WASHC4 (WASH complex subunit 4) in Sus scrofa [F1SG40]

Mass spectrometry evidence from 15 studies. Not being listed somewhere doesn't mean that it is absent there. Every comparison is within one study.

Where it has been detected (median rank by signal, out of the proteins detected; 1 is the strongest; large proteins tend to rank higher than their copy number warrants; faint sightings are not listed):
  anterior pituitary cells [no. 660 of 6400 (1 study)]
  artery [no. 580 of 2100 (1 study)]
  blood plasma [no. 500 of 1000 (1 study)]
  heart left ventricle [no. 1000 of 3500 (1 study)]
  kidney [no. 1000 of 3300 (1 study)]
  pancreatic ductal organoids [no. 2700 of 8300 (1 study)]
  lung lower lobe [no. 1900 of 3200 (1 study)]
  lung upper lobe [no. 1900 of 2900 (1 study)]
  proximal colon [no. 2200 of 3500 (1 study)]
  lung [no. 3000 of 6100 (1 study)]
  longissimus dorsi muscle [no. 2700 of 5100 (1 study)]
  caudate nucleus [no. 2800 of 5100 (1 study)]
  cerebral cortex [no. 2700 of 4600 (1 study)]
  lung [no. 2800 of 4600 (1 study)]
  pancreas [no. 3500 of 6900 (1 study)]
  left atrium [no. 3400 of 5200 (1 study)]
  liver [no. 3700 of 5600 (1 study)]

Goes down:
  6 months vs 0 months old, large-body Lijiang pigs — longissimus dorsi muscle of large-body Lijiang pigs — 1.9-fold (n=3)
  6 months vs 0 months old, small-body Lijiang pigs — longissimus dorsi muscle of small-body Lijiang pigs — 1.6-fold (n=3)